## LOC100777196 – Ribosomal_L16 domain-containing protein, Glycine max

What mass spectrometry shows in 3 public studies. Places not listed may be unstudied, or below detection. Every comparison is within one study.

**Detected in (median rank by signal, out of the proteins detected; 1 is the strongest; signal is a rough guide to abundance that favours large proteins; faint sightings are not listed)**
radicle	rank 93 of 3100 (1 study)
root	rank 200 of 5500 (1 study)
alternative protein food	rank 210 of 4300 (1 study)